## LOC100282267 – Actin-1 in Zea mays

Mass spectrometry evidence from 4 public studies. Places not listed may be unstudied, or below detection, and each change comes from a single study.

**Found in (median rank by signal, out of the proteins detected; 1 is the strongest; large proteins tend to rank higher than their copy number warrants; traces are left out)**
callus  rank 460 of 1400 (1 study)
root  rank 640 of 2200 (3 studies, 400 to 1200)
embryo  rank 620 of 1700 (1 study)
leaf  rank 670 of 1200 (1 study)

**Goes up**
callus induced in culture from immature zygotic embryos of maize Tuxpeño VS-535 vs immature zygotic embryos of maize Tuxpeño VS-535; callus induced from immature embryo (one month) vs immature embryo: 1.6× (n=3)
callus induced in culture from mature zygotic embryos of maize Tuxpeño VS-535 vs mature zygotic embryos of maize Tuxpeño VS-535; callus induced from mature embryo (one month) vs mature embryo: 5.7× (n=3)

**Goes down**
mature zygotic embryos of maize Tuxpeño VS-535 vs immature zygotic embryos of maize Tuxpeño VS-535; mature embryo vs immature embryo: 2.3× (n=3)
roots of popcorn inbred line P2 (high nitrogen use efficiency) at V6 stage; low nitrogen (10% N) vs high nitrogen (100% N): 2.5× (n=3)
roots of popcorn inbred line L80 (low nitrogen use efficiency) at V6 stage; low nitrogen (10% N) vs high nitrogen (100% N): quantified only in L80 high N (n=3)